## Oryctolagus cuniculus FUCA1 (Alpha-L-fucosidase 1) [G1SR53]

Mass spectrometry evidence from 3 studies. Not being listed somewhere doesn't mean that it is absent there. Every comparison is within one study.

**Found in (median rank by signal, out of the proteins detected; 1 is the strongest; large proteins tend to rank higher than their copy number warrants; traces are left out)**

seminal plasma  rank 280 of 460 (1 study)
liver (Oryctolagus cuniculus with Rabbit haemorrhagic disease virus)  rank 820 of 1200 (1 study)
heart left ventricle  rank 1700 of 4300 (1 study)

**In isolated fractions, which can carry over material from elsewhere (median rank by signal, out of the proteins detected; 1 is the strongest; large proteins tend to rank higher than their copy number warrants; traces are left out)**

sperm, membranes  rank 140 of 680 (1 study)